Title: Small nuclear ribonucleoprotein G (SNRPG), Bos taurus

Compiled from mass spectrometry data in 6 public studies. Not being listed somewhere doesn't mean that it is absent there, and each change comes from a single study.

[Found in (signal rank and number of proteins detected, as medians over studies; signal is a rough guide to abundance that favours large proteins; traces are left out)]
* MDBK cells (Bos taurus with Caprine alphaherpesvirus 1) [rank 550 of 3100 (1 study)]
* MDBK cells [rank 560 of 3100 (1 study)]
* blastocyst [rank 1000 of 2000 (1 study)]
* myoblasts [rank 2700 of 4800 (1 study)]
* anterior pituitary [rank 2400 of 3800 (1 study)]

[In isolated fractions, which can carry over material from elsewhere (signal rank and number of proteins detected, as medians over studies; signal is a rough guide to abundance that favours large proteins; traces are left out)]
* endometrium, decellularized extracellular matrix [rank 53 of 1900 (1 study)]
* ovarian cortex, decellularized extracellular matrix [rank 130 of 1900 (1 study)]
* oviduct, decellularized extracellular matrix [rank 150 of 2500 (1 study)]
* ovarian medulla, decellularized extracellular matrix [rank 170 of 2200 (1 study)]
* heart, mitochondria [rank 960 of 3500 (1 study)]

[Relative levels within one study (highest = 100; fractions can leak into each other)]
* endometrium decellularized extracellular matrix 100, ovarian cortex decellularized extracellular matrix 54, oviduct decellularized extracellular matrix 40, ovarian medulla decellularized extracellular matrix 33

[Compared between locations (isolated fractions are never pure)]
* endometrium vs oviduct [Bos taurus decellularized extracellular matrix]: 2.3× higher (n=10)